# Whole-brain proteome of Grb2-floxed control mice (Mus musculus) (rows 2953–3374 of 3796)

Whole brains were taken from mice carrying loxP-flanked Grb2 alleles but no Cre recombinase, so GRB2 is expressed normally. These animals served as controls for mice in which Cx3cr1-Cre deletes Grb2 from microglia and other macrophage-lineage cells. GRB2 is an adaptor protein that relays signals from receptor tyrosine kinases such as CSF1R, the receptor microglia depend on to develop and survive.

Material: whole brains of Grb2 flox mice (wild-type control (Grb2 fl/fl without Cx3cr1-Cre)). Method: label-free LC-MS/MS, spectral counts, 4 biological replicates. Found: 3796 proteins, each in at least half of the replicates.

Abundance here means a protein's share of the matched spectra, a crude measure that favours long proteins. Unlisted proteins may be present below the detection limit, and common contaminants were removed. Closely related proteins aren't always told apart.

2953. Inpp5j, Phosphatidylinositol 4,5-bisphosphate 5-phosphatase A  42 ppm
2954. Ptgr3, Prostaglandin reductase-3  42 ppm
2955. Efhd2, EF-hand domain-containing protein D2  42 ppm
2956. Isyna1, Inositol-3-phosphate synthase 1  42 ppm
2957. Pcsk2, Neuroendocrine convertase 2  42 ppm
2958. Gm2a, Ganglioside GM2 activator  42 ppm
2959. Arfgap3, ADP-ribosylation factor GTPase-activating protein 3  42 ppm
2960. Sh2b1, SH2B adapter protein 1  42 ppm
2961. Clmn, Calmin  42 ppm
2962. Comtd1, Catechol O-methyltransferase domain-containing protein 1  42 ppm
2963. Ttl, Tubulin--tyrosine ligase  42 ppm
2964. Rimbp2, RIMS-binding protein 2  42 ppm
2965. Btf3, Transcription factor BTF3  42 ppm
2966. Skic8, Superkiller complex protein 8  42 ppm
2967. Sel1l, Protein sel-1 homolog 1  42 ppm
2968. Hspa1a, Heat shock 70 kDa protein 1A  42 ppm
2969. Gk, Glycerol kinase  42 ppm
2970. Smarcb1, SWI/SNF-related matrix-associated actin-dependent regulator of chromatin subfamily B member 1  42 ppm
2971. Timm29, Mitochondrial import inner membrane translocase subunit Tim29  42 ppm
2972. Crot, Peroxisomal carnitine O-octanoyltransferase  42 ppm
2973. Tmem43, Transmembrane protein 43  42 ppm
2974. Atg4b, Cysteine protease ATG4B  42 ppm
2975. Ube2q1, Ubiquitin-conjugating enzyme E2 Q1  42 ppm
2976. Ssbp1, Single-stranded DNA-binding protein, mitochondrial  42 ppm
2977. Mef2c, Myocyte-specific enhancer factor 2C  42 ppm
2978. Rhof, Rho-related GTP-binding protein RhoF  42 ppm
2979. Psmf1, Proteasome inhibitor PI31 subunit  42 ppm
2980. Tubg1, Tubulin gamma-1 chain  42 ppm
2981. Hsd17b7, 3-keto-steroid reductase/17-beta-hydroxysteroid dehydrogenase 7  42 ppm
2982. Ubr3, E3 ubiquitin-protein ligase UBR3  42 ppm
2983. Syt17, Synaptotagmin-17  42 ppm
2984. Pik3r1, Phosphatidylinositol 3-kinase regulatory subunit alpha  42 ppm
2985. Sec24a, Protein transport protein Sec24A  42 ppm
2986. Wipf3, WAS/WASL-interacting protein family member 3  42 ppm
2987. Ufl1, E3 UFM1-protein ligase 1  42 ppm
2988. Rsu1, Ras suppressor protein 1  42 ppm
2989. Plcb3, 1-phosphatidylinositol 4,5-bisphosphate phosphodiesterase beta-3  42 ppm
2990. Slc25a31, ADP/ATP translocase 4  42 ppm
2991. Slirp, SRA stem-loop-interacting RNA-binding protein, mitochondrial  42 ppm
2992. Pbdc1, Protein PBDC1  42 ppm
2993. Dnajb12, DnaJ homolog subfamily B member 12  42 ppm
2994. Vipas39, Spermatogenesis-defective protein 39 homolog  42 ppm
2995. Elp4, Elongator complex protein 4  42 ppm
2996. Kit, Mast/stem cell growth factor receptor Kit  42 ppm
2997. Golga3, Golgin subfamily A member 3  42 ppm
2998. Nlgn4l, Neuroligin 4-like  42 ppm
2999. Chrm1, Muscarinic acetylcholine receptor M1  42 ppm
3000. Kif21b, Kinesin-like protein KIF21B  42 ppm
3001. Ociad2, OCIA domain-containing protein 2  42 ppm
3002. Pcdh17, Protocadherin 17  42 ppm
3003. Igbp1, Immunoglobulin-binding protein 1  42 ppm
3004. Mtco1, Cytochrome c oxidase subunit 1  42 ppm
3005. Psd, PH and SEC7 domain-containing protein 1  42 ppm
3006. Pcdh10, MKIAA1400 protein  42 ppm
3007. Stau2, Double-stranded RNA-binding protein Staufen homolog 2  42 ppm
3008. Celf4, CUGBP Elav-like family member 4  42 ppm
3009. Rps6ka5, Ribosomal protein S6 kinase alpha-5  42 ppm
3010. Rraga, Ras-related GTP-binding protein A  42 ppm
3011. Trappc10, Trafficking protein particle complex subunit 10  42 ppm
3012. Sorcs2, VPS10 domain-containing receptor SorCS2  42 ppm
3013. Ube2z, Ubiquitin-conjugating enzyme E2 Z  42 ppm
3014. Poldip3, Polymerase delta-interacting protein 3  42 ppm
3015. Dmac2l, ATP synthase subunit s, mitochondrial  42 ppm
3016. Sf3b5, Splicing factor 3B subunit 5  42 ppm
3017. Hint2, Adenosine 5'-monophosphoramidase HINT2  42 ppm
3018. Rab23, Ras-related protein Rab-23  42 ppm
3019. Elavl3, ELAV-like protein 3  42 ppm
3020. Hmgn2, Non-histone chromosomal protein HMG-17  42 ppm
3021. Lemd3, Inner nuclear membrane protein Man1  42 ppm
3022. Snrpb, Small nuclear ribonucleoprotein-associated protein B  42 ppm
3023. Rasa3, Ras GTPase-activating protein 3  42 ppm
3024. Rpl22l1, Ribosomal protein eL22-like 1  42 ppm
3025. Ptdss1, Phosphatidylserine synthase 1  42 ppm
3026. Bmpr2, Bone morphogenetic protein receptor type-2  42 ppm
3027. Msra, Mitochondrial peptide methionine sulfoxide reductase  42 ppm
3028. Arl2, ADP-ribosylation factor-like protein 2  42 ppm
3029. Ndufb3, NADH dehydrogenase [ubiquinone] 1 beta subcomplex subunit 3  42 ppm
3030. Osbpl9, Oxysterol-binding protein-related protein 9  42 ppm
3031. Ubxn4, UBX domain-containing protein 4  42 ppm
3032. Tmem19, Transmembrane protein 19  42 ppm
3033. Tra2a, Transformer-2 protein homolog alpha  42 ppm
3034. Chkb, Choline/ethanolamine kinase  42 ppm
3035. Bin2, Bridging integrator 2  42 ppm
3036. Srpra, Signal recognition particle receptor subunit alpha  42 ppm
3037. Eif2b4, Translation initiation factor eIF2B subunit delta  42 ppm
3038. Isca2, Iron-sulfur cluster assembly 2 homolog, mitochondrial  42 ppm
3039. Pam, Peptidyl-glycine alpha-amidating monooxygenase  42 ppm
3040. Gns, N-acetylglucosamine-6-sulfatase  42 ppm
3041. Rbm8a, RNA-binding protein 8A  42 ppm
3042. Wbp11, WW domain-binding protein 11  42 ppm
3043. Brox, BRO1 domain-containing protein BROX  42 ppm
3044. Mri1, Methylthioribose-1-phosphate isomerase  42 ppm
3045. Sap18, Histone deacetylase complex subunit SAP18  42 ppm
3046. Ptpmt1, Phosphatidylglycerophosphatase and protein-tyrosine phosphatase 1  42 ppm
3047. Grik3, Glutamate receptor ionotropic, kainate 3  42 ppm
3048. Msmo1, Methylsterol monooxygenase 1  42 ppm
3049. Smad2, Mothers against decapentaplegic homolog 2  42 ppm
3050. Cntnap5a, Contactin-associated protein like 5-1  42 ppm
3051. Parva, Alpha-parvin  42 ppm
3052. Samhd1, Deoxynucleoside triphosphate triphosphohydrolase SAMHD1  42 ppm
3053. Katnal1, Katanin p60 ATPase-containing subunit A-like 1  42 ppm
3054. Emc8, ER membrane protein complex subunit 8  42 ppm
3055. Klhl22, Kelch-like protein 22  42 ppm
3056. Ik, Protein Red  42 ppm
3057. Arl15, ADP-ribosylation factor-like protein 15  42 ppm
3058. Gcat, 2-amino-3-ketobutyrate coenzyme A ligase, mitochondrial  42 ppm
3059. 1810009N02Rik, Uncharacterized protein  42 ppm
3060. Anapc5, Anaphase-promoting complex subunit 5  42 ppm
3061. Nova1, RNA-binding protein Nova-1  42 ppm
3062. Ablim1, Actin-binding LIM protein 1  42 ppm
3063. Mrpl14, Large ribosomal subunit protein uL14m  42 ppm
3064. Slc6a9, Sodium- and chloride-dependent glycine transporter 1  42 ppm
3065. Scrn3, Secernin-3  42 ppm
3066. Rnf7, RING-box protein 2  42 ppm
3067. Fbxo2, F-box only protein 2  42 ppm
3068. Atpaf1, ATP synthase mitochondrial F1 complex assembly factor 1  42 ppm
3069. Mrpl45, Large ribosomal subunit protein mL45  42 ppm
3070. Mrpl21, Large ribosomal subunit protein bL21m  42 ppm
3071. Pitpnm3, Membrane-associated phosphatidylinositol transfer protein 3  42 ppm
3072. Slc39a6, Zinc transporter ZIP6  42 ppm
3073. Metap1, Methionine aminopeptidase 1  42 ppm
3074. Mrpl46, Large ribosomal subunit protein mL46  42 ppm
3075. Padi2, Protein-arginine deiminase type-2  42 ppm
3076. Ctif, CBP80/20-dependent translation initiation factor  42 ppm
3077. Cpt1a, Carnitine O-palmitoyltransferase 1, liver isoform  42 ppm
3078. Grm1, Metabotropic glutamate receptor 1  42 ppm
3079. Slc22a17, Solute carrier family 22 member 17  42 ppm
3080. Cops7b, COP9 signalosome complex subunit 7b  42 ppm
3081. Ccdc25, Coiled-coil domain-containing protein 25  42 ppm
3082. Cnot11, CCR4-NOT transcription complex subunit 11  42 ppm
3083. Rars2, Probable arginine--tRNA ligase, mitochondrial  42 ppm
3084. Lrp1b, Low-density lipoprotein receptor-related protein 1B  42 ppm
3085. Lrrc8a, Volume-regulated anion channel subunit LRRC8A  42 ppm
3086. Myo6, Unconventional myosin-VI  42 ppm
3087. Map4k3, Mitogen-activated protein kinase kinase kinase kinase 3  42 ppm
3088. Ripor1, Rho family-interacting cell polarization regulator 1  42 ppm
3089. Ppp1r1a, Protein phosphatase 1 regulatory subunit 1A  42 ppm
3090. Mrpl43, Large ribosomal subunit protein mL43  42 ppm
3091. Ecsit, Evolutionarily conserved signaling intermediate in Toll pathway, mitochondrial  42 ppm
3092. Snx7, Sorting nexin-7  42 ppm
3093. Ferry3, FERRY endosomal RAB5 effector complex subunit 3  42 ppm
3094. Sfr1, Swi5-dependent recombination DNA repair protein 1 homolog  42 ppm
3095. Gcc2, GRIP and coiled-coil domain-containing protein 2  42 ppm
3096. Nck1, SH2/SH3 adapter protein Nck1  42 ppm
3097. Snrnp40, U5 small nuclear ribonucleoprotein 40 kDa protein  42 ppm
3098. Mrps7, Small ribosomal subunit protein uS7m  29 ppm
3099. Smarcd1, SWI/SNF-related matrix-associated actin-dependent regulator of chromatin subfamily D member 1  29 ppm
3100. Stk32c, Serine/threonine-protein kinase 32C  29 ppm
3101. Ncbp1, Nuclear cap-binding protein subunit 1  29 ppm
3102. Eif3k, Eukaryotic translation initiation factor 3 subunit K  29 ppm
3103. Mtatp8, ATP synthase F(0) complex subunit 8  29 ppm
3104. Gstm7, Glutathione S-transferase Mu 7  29 ppm
3105. Mb21d2, Nucleotidyltransferase MB21D2  29 ppm
3106. Usp19, Ubiquitin carboxyl-terminal hydrolase 19  29 ppm
3107. Dmwd, Dystrophia myotonica WD repeat-containing protein  29 ppm
3108. Ube2h, Ubiquitin-conjugating enzyme E2 H  29 ppm
3109. Ap3m1, AP-3 complex subunit mu-1  29 ppm
3110. Vps13d, Vacuolar protein sorting 13D  29 ppm
3111. Mest, Mesoderm-specific transcript protein  29 ppm
3112. Chmp1a, Charged multivesicular body protein 1a  29 ppm
3113. Tns3, Tensin-3  29 ppm
3114. Aamdc, Mth938 domain-containing protein  29 ppm
3115. Dctn3, Dynactin subunit 3  29 ppm
3116. Scfd2, Sec1 family domain-containing protein 2  29 ppm
3117. Rundc3a, RUN domain-containing protein 3A  29 ppm
3118. Hdac4, Histone deacetylase 4  29 ppm
3119. Mars2, Methionine--tRNA ligase, mitochondrial  29 ppm
3120. Trappc2, Trafficking protein particle complex subunit 2  29 ppm
3121. Ndufa3, NADH dehydrogenase [ubiquinone] 1 alpha subcomplex subunit 3  29 ppm
3122. 5031439G07Rik, RIKEN cDNA 5031439G07 gene  29 ppm
3123. Emb, Embigin  29 ppm
3124. Tcf25, Ribosome quality control complex subunit TCF25  29 ppm
3125. Tmem245, Transmembrane protein 245  29 ppm
3126. Rusf1, RUS family member 1  29 ppm
3127. Scyl1, N-terminal kinase-like protein  29 ppm
3128. Htatsf1, 17S U2 SnRNP complex component HTATSF1  29 ppm
3129. Smyd5, Protein-lysine N-trimethyltransferase SMYD5  29 ppm
3130. Ppil1, Peptidyl-prolyl cis-trans isomerase-like 1  29 ppm
3131. Nipa1, Magnesium transporter NIPA1  29 ppm
3132. Slc44a2, Choline transporter-like protein 2  29 ppm
3133. Czib, CXXC motif containing zinc binding protein  29 ppm
3134. Gemin5, Gem-associated protein 5  29 ppm
3135. Coq9, Ubiquinone biosynthesis protein COQ9, mitochondrial  29 ppm
3136. Fam241b, Protein FAM241B  29 ppm
3137. Snrpg, Small nuclear ribonucleoprotein G  29 ppm
3138. Zmiz1, Zinc finger MIZ domain-containing protein 1  29 ppm
3139. Dzank1, Double zinc ribbon and ankyrin repeat-containing protein 1  29 ppm
3140. Kazn, Kazrin  29 ppm
3141. Dynlt1, Dynein light chain Tctex-type 1  29 ppm
3142. Mcrip1, Mapk-regulated corepressor-interacting protein 1  29 ppm
3143. H1-3, Histone H1.3  29 ppm
3144. Mtrex, Exosome RNA helicase MTR4  29 ppm
3145. Pdcd5, Programmed cell death protein 5  29 ppm
3146. Ttc3, E3 ubiquitin-protein ligase TTC3  29 ppm
3147. Slc25a20, Mitochondrial carnitine/acylcarnitine carrier protein  29 ppm
3148. Lamp5, Lysosome-associated membrane glycoprotein 5  29 ppm
3149. Cox15, Heme A synthase COX15  29 ppm
3150. Tmx1, Thioredoxin-related transmembrane protein 1  29 ppm
3151. Mlst8, Target of rapamycin complex subunit LST8  29 ppm
3152. Gigyf2, GRB10-interacting GYF protein 2  29 ppm
3153. Rundc3b, RUN domain-containing protein 3B  29 ppm
3154. Tamm41, Phosphatidate cytidylyltransferase, mitochondrial  29 ppm
3155. Gja1, Gap junction alpha-1 protein  29 ppm
3156. Abhd4, (Lyso)-N-acylphosphatidylethanolamine lipase  29 ppm
3157. Mark4, MAP/microtubule affinity-regulating kinase 4  29 ppm
3158. Ankrd13d, Ankyrin repeat domain-containing protein 13D  29 ppm
3159. Synj2bp, Synaptojanin-2-binding protein  29 ppm
3160. Anp32e, Acidic leucine-rich nuclear phosphoprotein 32 family member E  29 ppm
3161. Hddc2, 5'-deoxynucleotidase HDDC2  29 ppm
3162. Aftph, Aftiphilin  29 ppm
3163. Armc10, Armadillo repeat-containing protein 10  29 ppm
3164. Cog5, Conserved oligomeric Golgi complex subunit 5  29 ppm
3165. Plxdc2, Plexin domain-containing protein 2  29 ppm
3166. Mrpl18, Large ribosomal subunit protein uL18m  29 ppm
3167. Pip4p1, Type 1 phosphatidylinositol 4,5-bisphosphate 4-phosphatase  29 ppm
3168. Golga5, Golgin subfamily A member 5  29 ppm
3169. Tbc1d22b, TBC1 domain family, member 22B  29 ppm
3170. Elp3, Elongator complex protein 3  29 ppm
3171. Xpnpep3, Xaa-Pro aminopeptidase 3  29 ppm
3172. Lgi2, Leucine-rich repeat LGI family member 2  29 ppm
3173. Nup62, Nuclear pore glycoprotein p62  29 ppm
3174. Cpsf1, Cleavage and polyadenylation specificity factor subunit 1  29 ppm
3175. Sf3b4, Splicing factor 3B subunit 4  29 ppm
3176. Kif5a, Kinesin heavy chain isoform 5A  29 ppm
3177. Tspan9, Tetraspanin-9  29 ppm
3178. Phf5a, PHD finger-like domain-containing protein 5A  29 ppm
3179. Smarca2, SWI/SNF-related matrix-associated actin-dependent regulator of chromatin subfamily A member 2  29 ppm
3180. Slc39a12, Zinc transporter ZIP12  29 ppm
3181. Ppp1r10, Serine/threonine-protein phosphatase 1 regulatory subunit 10  29 ppm
3182. Nup210, Nuclear pore membrane glycoprotein 210  29 ppm
3183. Cntfr, Ciliary neurotrophic factor receptor subunit alpha  29 ppm
3184. Rab15, Ras-related protein Rab-15  29 ppm
3185. Suox, Sulfite oxidase, mitochondrial  29 ppm
3186. Ddx23, Probable ATP-dependent RNA helicase DDX23  29 ppm
3187. Ahsg, Alpha-2-HS-glycoprotein  29 ppm
3188. Pllp, Plasmolipin  29 ppm
3189. Q8CDS6, 6-phosphofructo-2-kinase/fructose-2,6-bisphosphatase 2  29 ppm
3190. Dgkg, Diacylglycerol kinase gamma  29 ppm
3191. Nr3c1, Glucocorticoid receptor  29 ppm
3192. Fsip2, Fibrous sheath-interacting protein 2  29 ppm
3193. Lsm5, U6 snRNA-associated Sm-like protein LSm5  29 ppm
3194. Champ1, Chromosome alignment-maintaining phosphoprotein 1  28 ppm
3195. Prkag2, 5'-AMP-activated protein kinase subunit gamma-2  28 ppm
3196. Snx17, Sorting nexin-17  28 ppm
3197. Mios, GATOR2 complex protein MIOS  28 ppm
3198. Ttc39b, Tetratricopeptide repeat protein 39B  28 ppm
3199. Pmm2, Phosphomannomutase 2  28 ppm
3200. Hexa, Beta-hexosaminidase subunit alpha  28 ppm
3201. Rtn4ip1, NAD(P)H oxidoreductase RTN4IP1, mitochondrial  28 ppm
3202. Tub, Tubby protein  28 ppm
3203. Rmc1, Regulator of MON1-CCZ1 complex  28 ppm
3204. Nudt16l1, Tudor-interacting repair regulator protein  28 ppm
3205. Rasgrf1, Ras-specific guanine nucleotide-releasing factor 1  28 ppm
3206. Yif1b, Protein YIF1B  28 ppm
3207. Gba2, Non-lysosomal glucosylceramidase  28 ppm
3208. Ptprf, Receptor-type tyrosine-protein phosphatase F  28 ppm
3209. Smc3, Structural maintenance of chromosomes protein 3  28 ppm
3210. Rit2, GTP-binding protein Rit2  28 ppm
3211. Ccdc124, Coiled-coil domain-containing protein 124  28 ppm
3212. Capza1, F-actin-capping protein subunit alpha-1  28 ppm
3213. Sash1, SAM and SH3 domain-containing protein 1  28 ppm
3214. Cnot3, CCR4-NOT transcription complex subunit 3  28 ppm
3215. Ctbp2, C-terminal-binding protein 2  28 ppm
3216. Tiam2, Rho guanine nucleotide exchange factor TIAM2  28 ppm
3217. Thyn1, Thymocyte nuclear protein 1  28 ppm
3218. Eps8, Epidermal growth factor receptor kinase substrate 8  28 ppm
3219. Rem2, GTP-binding protein REM 2  28 ppm
3220. Naa30, N-alpha-acetyltransferase 30  28 ppm
3221. Fbll1, RNA 2'-O-methyltransferase FBLL1  28 ppm
3222. Stambp, STAM-binding protein  28 ppm
3223. Magee1, Melanoma-associated antigen E1  28 ppm
3224. Pex11b, Peroxisomal membrane protein 11B  28 ppm
3225. Fam210b, Protein FAM210B, mitochondrial  28 ppm
3226. Lman2l, VIP36-like protein  28 ppm
3227. Grm7, Metabotropic glutamate receptor 7  28 ppm
3228. Fam171b, Protein FAM171B  28 ppm
3229. Gnpda2, Glucosamine-6-phosphate deaminase 2  28 ppm
3230. Vkorc1l1, Vitamin K epoxide reductase complex subunit 1-like protein 1  28 ppm
3231. Dr1, Protein Dr1  28 ppm
3232. Kpna1, Importin subunit alpha-5  28 ppm
3233. Tmem47, Transmembrane protein 47  28 ppm
3234. Gabpa, GA-binding protein alpha chain  28 ppm
3235. Fcsk, L-fucose kinase  28 ppm
3236. Sphkap, A-kinase anchor protein SPHKAP  28 ppm
3237. Pex5, Peroxisomal targeting signal 1 receptor  28 ppm
3238. Mrps25, Small ribosomal subunit protein mS25  28 ppm
3239. Clic1, Chloride intracellular channel protein 1  28 ppm
3240. Wasl, Actin nucleation-promoting factor WASL  28 ppm
3241. Atpaf2, ATP synthase mitochondrial F1 complex assembly factor 2  28 ppm
3242. Ttpal, Alpha-tocopherol transfer protein-like  28 ppm
3243. Ilvbl, 2-hydroxyacyl-CoA lyase 2  28 ppm
3244. Mdn1, Midasin  28 ppm
3245. Fdx2, Ferredoxin-2, mitochondrial  28 ppm
3246. Ahnak2, AHNAK nucleoprotein 2  28 ppm
3247. Rasal2, RAS protein activator like 2  28 ppm
3248. Srgap1, SLIT-ROBO Rho GTPase-activating protein 1  28 ppm
3249. Ggps1, Geranylgeranyl pyrophosphate synthase  28 ppm
3250. Lzic, Protein LZIC  28 ppm
3251. Tex2, Testis-expressed protein 2  28 ppm
3252. Dnajc10, DnaJ homolog subfamily C member 10  28 ppm
3253. Dhrs7, Dehydrogenase/reductase SDR family member 7  28 ppm
3254. Bmerb1, bMERB domain-containing protein 1  28 ppm
3255. Ppp1r9b, Neurabin-2  28 ppm
3256. Eps15, Epidermal growth factor receptor substrate 15  28 ppm
3257. Wdr5, WD repeat-containing protein 5  28 ppm
3258. Mrps26, Small ribosomal subunit protein mS26  28 ppm
3259. Pabpc1l2a, Poly(A) binding protein, cytoplasmic 1-like 2A  28 ppm
3260. Mcf2l, Guanine nucleotide exchange factor DBS  28 ppm
3261. Mrpl10, Large ribosomal subunit protein uL10m  28 ppm
3262. Fam98c, Family with sequence similarity 98, member C  28 ppm
3263. Pdyn, Proenkephalin-B  28 ppm
3264. Gdpd5, Glycerophosphodiester phosphodiesterase domain-containing protein 5  28 ppm
3265. Mapk10, Mitogen-activated protein kinase 10  28 ppm
3266. Pcyt1b, Choline-phosphate cytidylyltransferase B  28 ppm
3267. Tmem132b, Transmembrane protein 132B  28 ppm
3268. Prkcz, Protein kinase C zeta type  28 ppm
3269. Ppm1f, Protein phosphatase 1F  28 ppm
3270. Spryd7, SPRY domain-containing protein 7  28 ppm
3271. Nudcd2, NudC domain-containing protein 2  28 ppm
3272. Cnot9, CCR4-NOT transcription complex subunit 9  28 ppm
3273. Pank4, 4'-phosphopantetheine phosphatase  28 ppm
3274. Lekr1, Leucine, glutamate and lysine rich 1  28 ppm
3275. Lrrtm1, Leucine-rich repeat transmembrane neuronal protein 1  28 ppm
3276. Tex10, Testis-expressed protein 10  28 ppm
3277. Ttbk1, Tau-tubulin kinase 1  28 ppm
3278. Dhx36, ATP-dependent DNA/RNA helicase DHX36  28 ppm
3279. Polr2a, DNA-directed RNA polymerase II subunit RPB1  28 ppm
3280. Fbxo7, F-box only protein 7  28 ppm
3281. Strip2, Striatin-interacting proteins 2  28 ppm
3282. Aspscr1, Tether containing UBX domain for GLUT4  28 ppm
3283. Jam3, Junctional adhesion molecule C  28 ppm
3284. Prkab2, 5'-AMP-activated protein kinase subunit beta-2  28 ppm
3285. Sugp1, SURP and G-patch domain-containing protein 1  28 ppm
3286. Ccdc43, Coiled-coil domain-containing protein 43  28 ppm
3287. Ndufaf3, NADH dehydrogenase [ubiquinone] 1 alpha subcomplex assembly factor 3  28 ppm
3288. Emc7, Endoplasmic reticulum membrane protein complex subunit 7  28 ppm
3289. Uqcrh, Cytochrome b-c1 complex subunit 6, mitochondrial  28 ppm
3290. Castor2, Cytosolic arginine sensor for mTORC1 subunit 2  28 ppm
3291. Gnl3l, Guanine nucleotide-binding protein-like 3-like protein  28 ppm
3292. Slc29a2, Equilibrative nucleoside transporter 2  28 ppm
3293. Surf1, Surfeit locus protein 1  28 ppm
3294. Tprkb, EKC/KEOPS complex subunit Tprkb  28 ppm
3295. Spag7, Sperm-associated antigen 7  28 ppm
3296. Zfand5, AN1-type zinc finger protein 5  28 ppm
3297. Gabrb3, Gamma-aminobutyric acid receptor subunit beta-3  28 ppm
3298. Hemk2, Methyltransferase HEMK2  28 ppm
3299. Tbk1, Serine/threonine-protein kinase TBK1  28 ppm
3300. Fxn, Frataxin, mitochondrial  28 ppm
3301. Htra1, Serine protease HTRA1  28 ppm
3302. Nap1l5, Nucleosome assembly protein 1-like 5  28 ppm
3303. Yipf5, Protein YIPF5  28 ppm
3304. Itpk1, Inositol-tetrakisphosphate 1-kinase  28 ppm
3305. Tor1aip1, Torsin-1A-interacting protein 1  28 ppm
3306. Csmd1, CUB and sushi domain-containing protein 1  28 ppm
3307. Gab1, GRB2-associated-binding protein 1  28 ppm
3308. Mboat7, Membrane-bound acylglycerophosphatidylinositol O-acyltransferase MBOAT7  28 ppm
3309. Dop1b, Protein DOP1B  28 ppm
3310. Grik2, Glutamate receptor ionotropic, kainate 2  28 ppm
3311. Hspa12b, Heat shock 70 kDa protein 12B  28 ppm
3312. Pars2, Probable proline--tRNA ligase, mitochondrial  28 ppm
3313. Lsm14b, Protein LSM14 homolog B  28 ppm
3314. Ctsa, Lysosomal protective protein  28 ppm
3315. Osbp2, Oxysterol-binding protein 2  28 ppm
3316. Sirt5, NAD-dependent protein deacylase sirtuin-5, mitochondrial  28 ppm
3317. Lgmn, Legumain  28 ppm
3318. Cx3cl1, Fractalkine  28 ppm
3319. Mrpl48, Large ribosomal subunit protein mL48  28 ppm
3320. Mettl26, Methyltransferase-like 26  28 ppm
3321. Fhip2a, FHF complex subunit HOOK interacting protein 2A  28 ppm
3322. Mrpl12, Large ribosomal subunit protein bL12m  28 ppm
3323. Bud31, Protein BUD31 homolog  28 ppm
3324. Mlycd, Malonyl-CoA decarboxylase, mitochondrial  28 ppm
3325. Cryzl2, Quinone oxidoreductase-like protein 2  28 ppm
3326. Fbxo21, F-box only protein 21  28 ppm
3327. Ash2l, Set1/Ash2 histone methyltransferase complex subunit ASH2  28 ppm
3328. Lamtor3, Ragulator complex protein LAMTOR3  28 ppm
3329. Wwc2, Protein WWC2  28 ppm
3330. L2hgdh, L-2-hydroxyglutarate dehydrogenase, mitochondrial  28 ppm
3331. Hook1, Protein Hook homolog 1  28 ppm
3332. Enpp6, Glycerophosphocholine cholinephosphodiesterase ENPP6  28 ppm
3333. Irgm1, Immunity-related GTPase family M protein 1  28 ppm
3334. Smu1, WD40 repeat-containing protein SMU1  28 ppm
3335. Hectd3, E3 ubiquitin-protein ligase HECTD3  28 ppm
3336. Arf2, ADP-ribosylation factor 2  28 ppm
3337. Ttc9, Tetratricopeptide repeat protein 9A  28 ppm
3338. Ccdc51, Mitochondrial potassium channel  28 ppm
3339. Ppp1r13b, Apoptosis-stimulating of p53 protein 1  28 ppm
3340. Kbtbd2, Kelch repeat and BTB domain-containing protein 2  28 ppm
3341. Commd2, COMM domain-containing protein 2  28 ppm
3342. Larp7, La-related protein 7  28 ppm
3343. Lnpep, Leucyl-cystinyl aminopeptidase  28 ppm
3344. Rufy1, RUN and FYVE domain-containing protein 1  28 ppm
3345. Extl2, Exostosin-like 2  28 ppm
3346. Eml1, Echinoderm microtubule-associated protein-like 1  28 ppm
3347. Syt3, Synaptotagmin-3  28 ppm
3348. Stat3, Signal transducer and activator of transcription 3  28 ppm
3349. Dpp9, Dipeptidyl peptidase 9  28 ppm
3350. Abca1, Phospholipid-transporting ATPase ABCA1  28 ppm
3351. Cul7, Cullin-7  28 ppm
3352. Arl6ip1, ADP-ribosylation factor-like protein 6-interacting protein 1  28 ppm
3353. Thoc2, THO complex subunit 2  28 ppm
3354. Ntrk3, NT-3 growth factor receptor  28 ppm
3355. Mrpl38, Large ribosomal subunit protein mL38  28 ppm
3356. Ttc9b, Tetratricopeptide repeat protein 9B  28 ppm
3357. Tcof1, Treacle protein  28 ppm
3358. St8sia3, Alpha-N-acetylneuraminate alpha-2,8-sialyltransferase ST8SIA3  28 ppm
3359. Stk38l, Serine/threonine-protein kinase 38-like  28 ppm
3360. Mlf2, Myeloid leukemia factor 2  28 ppm
3361. Nup153, Nuclear pore complex protein Nup153  28 ppm
3362. Pja2, E3 ubiquitin-protein ligase Praja-2  28 ppm
3363. Prpf3, U4/U6 small nuclear ribonucleoprotein Prp3  28 ppm
3364. Rbbp7, Histone-binding protein RBBP7  28 ppm
3365. Map3k5, Mitogen-activated protein kinase kinase kinase 5  28 ppm
3366. Chmp6, Charged multivesicular body protein 6  28 ppm
3367. Letmd1, LETM1 domain-containing protein 1  28 ppm
3368. Psme3ip1, PSME3-interacting protein  28 ppm
3369. Xrn2, 5'-3' exoribonuclease 2  28 ppm
3370. Igf2r, Cation-independent mannose-6-phosphate receptor  28 ppm
3371. Nectin3, Nectin-3  28 ppm
3372. Adar, Double-stranded RNA-specific adenosine deaminase  28 ppm
3373. Agtpbp1, Cytosolic carboxypeptidase 1  28 ppm
3374. Clip3, CAP-Gly domain-containing linker protein 3  28 ppm